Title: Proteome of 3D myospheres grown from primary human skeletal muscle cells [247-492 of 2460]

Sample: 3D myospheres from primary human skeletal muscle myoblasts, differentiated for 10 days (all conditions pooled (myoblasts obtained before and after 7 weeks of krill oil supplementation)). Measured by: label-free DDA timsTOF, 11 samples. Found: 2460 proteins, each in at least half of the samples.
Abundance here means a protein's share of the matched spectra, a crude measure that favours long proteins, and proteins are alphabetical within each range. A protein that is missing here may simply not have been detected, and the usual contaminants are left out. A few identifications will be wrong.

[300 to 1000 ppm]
A0A0B4J2D5
ACAT1 – Acetyl-CoA acetyltransferase, mitochondrial
ACO1 – Cytoplasmic aconitate hydratase
ACOT9 – Acyl-coenzyme A thioesterase 9, mitochondrial
ACSL3 – Fatty acid CoA ligase Acsl3
ADA – Adenosine deaminase
ADD3 – Gamma-adducin
ADH1B – All-trans-retinol dehydrogenase [NAD(+)] ADH1B
ADH5 – Alcohol dehydrogenase class-3
AGPS – Alkyldihydroxyacetonephosphate synthase, peroxisomal
AK1 – Adenylate kinase isoenzyme 1
AK2 – Adenylate kinase 2, mitochondrial
ALDH1B1 – Aldehyde dehydrogenase X, mitochondrial
ANKFY1 – Rabankyrin-5
ANXA11 – Annexin A11
ANXA4 – Annexin A4
AP2B1 – AP-2 complex subunit beta
AP2M1 – AP-2 complex subunit mu
APEX1 – DNA repair nuclease/redox regulator APEX1
APMAP – Adipocyte plasma membrane-associated protein
APOE – Apolipoprotein E
ATL3 – Atlastin-3
ATP5F1C – ATP synthase F(1) complex subunit gamma, mitochondrial
ATP5PD – ATP synthase peripheral stalk subunit d, mitochondrial
ATP5PO – ATP synthase peripheral stalk subunit OSCP, mitochondrial
ATP6V0D1 – V-type proton ATPase subunit d 1
ATP6V1B2 – V-type proton ATPase subunit B, brain isoform
C3 – Complement C3
CALR – Calreticulin
CALU – Calumenin
CAMK2D – Calcium/calmodulin-dependent protein kinase type II subunit delta
CAPN2 – Calpain-2 catalytic subunit
CAPZA2 – F-actin-capping protein subunit alpha-2
CAPZB – F-actin-capping protein subunit beta
CBR1 – Carbonyl reductase [NADPH] 1
CCT6A – T-complex protein 1 subunit zeta
CFL1 – Cofilin-1
CLIC1 – Chloride intracellular channel protein 1
CLIC4 – Chloride intracellular channel protein 4
CLU – Clusterin
COLGALT1 – Procollagen galactosyltransferase 1
CYB5R1 – NADH-cytochrome b5 reductase 1
DARS1 – Aspartate--tRNA ligase, cytoplasmic
DCN – Decorin
DCTN1 – Dynactin subunit 1
DDB1 – DNA damage-binding protein 1
DDX39B – Spliceosome RNA helicase DDX39B
DDX3X – ATP-dependent RNA helicase DDX3X
DES – Desmin
DKC1 – H/ACA ribonucleoprotein complex subunit DKC1
DLST – Dihydrolipoyllysine-residue succinyltransferase component of 2-oxoglutarate dehydrogenase complex, mitochondrial
DNAJC13 – DnaJ homolog subfamily C member 13
ECI2 – Enoyl-CoA delta isomerase 2
EEF1G – Elongation factor 1-gamma
EFTUD2 – 116 kDa U5 small nuclear ribonucleoprotein component
EHD1 – EH domain-containing protein 1
EIF3A – Eukaryotic translation initiation factor 3 subunit A
EMC1 – ER membrane protein complex subunit 1
EPHX1 – Epoxide hydrolase 1
ERLIN2 – Erlin-2
ERO1A – ERO1-like protein alpha
ETFA – Electron transfer flavoprotein subunit alpha, mitochondrial
FAF2 – FAS-associated factor 2
FASN – Fatty acid synthase
FBL – rRNA 2'-O-methyltransferase fibrillarin
FBLN1 – Fibulin-1
FLOT2 – Flotillin-2
FSCN1 – Fascin
GAA – Lysosomal alpha-glucosidase
GARS1 – Glycine--tRNA ligase
GART – Trifunctional purine biosynthetic protein adenosine-3
GBA1 – Lysosomal acid glucosylceramidase
GBE1 – 1,4-alpha-glucan-branching enzyme
GCN1 – Stalled ribosome sensor GCN1
GLS – Glutaminase kidney isoform, mitochondrial
GNAI2 – Guanine nucleotide-binding protein G(i) subunit alpha-2
GNB2 – Guanine nucleotide-binding protein G(I)/G(S)/G(T) subunit beta-2
GNS – N-acetylglucosamine-6-sulfatase
GOT2 – Aspartate aminotransferase, mitochondrial
GPC1 – Glypican-1
GPX1 – Glutathione peroxidase 1
H4C1 – Histone H4
H6PD – GDH/6PGL endoplasmic bifunctional protein
HEXA – Beta-hexosaminidase subunit alpha
HEXB – Beta-hexosaminidase subunit beta
HIBADH – 3-hydroxyisobutyrate dehydrogenase, mitochondrial
HNRNPA1 – Heterogeneous nuclear ribonucleoprotein A1
HNRNPH1 – Heterogeneous nuclear ribonucleoprotein H
HNRNPH2 – Heterogeneous nuclear ribonucleoprotein H2
HNRNPR – Heterogeneous nuclear ribonucleoprotein R
HP1BP3 – Heterochromatin protein 1-binding protein 3
HSD11B1 – 11-beta-hydroxysteroid dehydrogenase 1
HSPB1 – Heat shock protein beta-1
IDH3A – Isocitrate dehydrogenase [NAD] subunit alpha, mitochondrial
IGF2BP3 – Insulin-like growth factor 2 mRNA-binding protein 3
IKBIP – Inhibitor of nuclear factor kappa-B kinase-interacting protein
ILF2 – Interleukin enhancer-binding factor 2
ILVBL – 2-hydroxyacyl-CoA lyase 2
IMPDH2 – Inosine-5'-monophosphate dehydrogenase 2
KIF5B – Kinesin-1 heavy chain
KPNB1 – Importin subunit beta-1
KTN1 – Kinectin
LAMA4 – Laminin subunit alpha-4
LAMB2 – Laminin subunit beta-2
LAP3 – Cytosol aminopeptidase
LARS1 – Leucine--tRNA ligase, cytoplasmic
LGALS3BP – Galectin-3-binding protein
LMAN1 – Protein ERGIC-53
LMAN2 – Vesicular integral-membrane protein VIP36
LRRC59 – Leucine-rich repeat-containing protein 59
MACROH2A1 – Core histone macro-H2A.1
MAOA – Amine oxidase [flavin-containing] A
MAP4 – Microtubule-associated protein 4
MARS1 – Methionine--tRNA ligase, cytoplasmic
MATR3 – Matrin-3
ME2 – NAD-dependent malic enzyme, mitochondrial
MFGE8 – Lactadherin
MGST1 – Microsomal glutathione S-transferase 1
MGST3 – Glutathione S-transferase 3, mitochondrial
MMP2 – 72 kDa type IV collagenase
MOGS – Mannosyl-oligosaccharide glucosidase
MYBBP1A – Myb-binding protein 1A
MYH10 – Myosin-10
MYO1B – Unconventional myosin-Ib
NANS – N-acetylneuraminate-9-phosphate synthase
NCLN – BOS complex subunit NCLN
NDUFS2 – NADH dehydrogenase [ubiquinone] iron-sulfur protein 2, mitochondrial
NDUFV1 – NADH dehydrogenase [ubiquinone] flavoprotein 1, mitochondrial
NPC1 – NPC intracellular cholesterol transporter 1
NPEPPS – Puromycin-sensitive aminopeptidase
NRP1 – Neuropilin-1
NSF – Vesicle-fusing ATPase
NT5E – 5'-nucleotidase
NUMA1 – Nuclear mitotic apparatus protein 1
NUP155 – Nuclear pore complex protein Nup155
NUP205 – Nuclear pore complex protein Nup205
OAT – Ornithine aminotransferase, mitochondrial
P3H1 – Prolyl 3-hydroxylase 1
P4HA1 – Prolyl 4-hydroxylase subunit alpha-1
PAICS – Bifunctional phosphoribosylaminoimidazole carboxylase/phosphoribosylaminoimidazole succinocarboxamide synthetase
PDHA1 – Pyruvate dehydrogenase E1 component subunit alpha, somatic form, mitochondrial
PDIA5 – Protein disulfide-isomerase A5
PDIA6 – Protein disulfide-isomerase A6
PFKL – ATP-dependent 6-phosphofructokinase, liver type
PFKP – ATP-dependent 6-phosphofructokinase, platelet type
PGM1 – Phosphoglucomutase-1
PHB1 – Prohibitin 1
PHB2 – Prohibitin-2
PITRM1 – Presequence protease, mitochondrial
PLOD3 – Multifunctional procollagen lysine hydroxylase and glycosyltransferase LH3
PLS3 – Plastin-3
PMPCA – Mitochondrial-processing peptidase subunit alpha
POR – NADPH--cytochrome P450 reductase
PPIB – Peptidyl-prolyl cis-trans isomerase B
PPL – Periplakin
PPP1CA – Serine/threonine-protein phosphatase PP1-alpha catalytic subunit
PPP2R1A – Serine/threonine-protein phosphatase 2A 65 kDa regulatory subunit A alpha isoform
PRDX1 – Peroxiredoxin-1
PRDX4 – Peroxiredoxin-4
PRDX5 – Peroxiredoxin-5, mitochondrial
PRMT1 – Protein arginine N-methyltransferase 1
PSMA6 – Proteasome subunit alpha type-6
PSMA7 – Proteasome subunit alpha type-7
PSMC2 – 26S proteasome regulatory subunit 7
PSMC3 – 26S proteasome regulatory subunit 6A
PSMC4 – 26S proteasome regulatory subunit 6B
PSMC5 – 26S proteasome regulatory subunit 8
PSMC6 – 26S proteasome regulatory subunit 10B
PSMD1 – 26S proteasome non-ATPase regulatory subunit 1
PSMD12 – 26S proteasome non-ATPase regulatory subunit 12
PSMD13 – 26S proteasome non-ATPase regulatory subunit 13
PSMD3 – 26S proteasome non-ATPase regulatory subunit 3
PTGR1 – Prostaglandin reductase 1
PXDN – Peroxidasin homolog
RAB1A – Ras-related protein Rab-1A
RAB21 – Ras-related protein Rab-21
RAB2A – Ras-related protein Rab-2A
RAB5C – Ras-related protein Rab-5C
RACK1 – Small ribosomal subunit protein RACK1
RANBP2 – E3 SUMO-protein ligase RanBP2
RAP1B – Ras-related protein Rap-1b
RCC1 – Regulator of chromosome condensation
RCN3 – Reticulocalbin-3
RECQL – ATP-dependent DNA helicase Q1
RPL10 – Large ribosomal subunit protein uL16
RPL17 – Large ribosomal subunit protein uL22
RPL3 – Large ribosomal subunit protein uL3
RPL5 – Large ribosomal subunit protein uL18
RPL6 – Large ribosomal subunit protein eL6
RPL7 – Large ribosomal subunit protein uL30
RPL7A – Large ribosomal subunit protein eL8
RPL8 – Large ribosomal subunit protein uL2
RPL9 – Large ribosomal subunit protein uL6
RPLP0 – Large ribosomal subunit protein uL10
RPLP2 – Large ribosomal subunit protein P2
RPS17 – Small ribosomal subunit protein eS17
RPS2 – Small ribosomal subunit protein uS5
RPS3 – Small ribosomal subunit protein uS3
RPS3A – Small ribosomal subunit protein eS1
RPS4X – Small ribosomal subunit protein eS4, X isoform
RPSA – Small ribosomal subunit protein uS2
RTCB – RNA-splicing ligase RtcB homolog
RUVBL1 – RuvB-like 1
RUVBL2 – RuvB-like 2
SAMM50 – Sorting and assembly machinery component 50 homolog
SAR1A – Small COPII coat GTPase SAR1A
SCARB2 – Lysosome membrane protein 2
SCP2 – Sterol carrier protein 2
SEC24D – Protein transport protein Sec24D
SEC31A – Protein transport protein Sec31A
SEPTIN2 – Septin-2
SEPTIN7 – Septin-7
SF3B3 – Splicing factor 3B subunit 3
SLC25A11 – Mitochondrial 2-oxoglutarate/malate carrier protein
SLC25A3 – Solute carrier family 25 member 3
SNX9 – Sorting nexin-9
SRPRB – Signal recognition particle receptor subunit beta
STAT3 – Signal transducer and activator of transcription 3
STIP1 – Stress-induced-phosphoprotein 1
STOM – Stomatin
SUCLG2 – Succinate--CoA ligase [GDP-forming] subunit beta, mitochondrial
SUN2 – SUN domain-containing protein 2
TAGLN2 – Transgelin-2
TARS1 – Threonine--tRNA ligase 1, cytoplasmic
TCIRG1 – V-type proton ATPase 116 kDa subunit a 3
TFRC – Transferrin receptor protein 1
TGM2 – Protein-glutamine gamma-glutamyltransferase 2
TLN2 – Talin-2
TMED9 – Transmembrane emp24 domain-containing protein 9
TMEM43 – Transmembrane protein 43
TNPO1 – Transportin-1
TOMM40 – Mitochondrial import receptor subunit TOM40 homolog
TOMM70 – Mitochondrial import receptor subunit TOM70
TPM4 – Tropomyosin alpha-4 chain
TRAP1 – Heat shock protein 75 kDa, mitochondrial
TUBB3 – Tubulin beta-3 chain
TXNDC5 – Thioredoxin domain-containing protein 5
UGP2 – UTP--glucose-1-phosphate uridylyltransferase
UQCRC1 – Cytochrome b-c1 complex subunit 1, mitochondrial
USO1 – General vesicular transport factor p115
VARS1 – Valine--tRNA ligase
VDAC2 – Non-selective voltage-gated ion channel VDAC2
VDAC3 – Non-selective voltage-gated ion channel VDAC3
VPS35 – Vacuolar protein sorting-associated protein 35
YWHAE – 14-3-3 protein epsilon
YWHAZ – 14-3-3 protein zeta/delta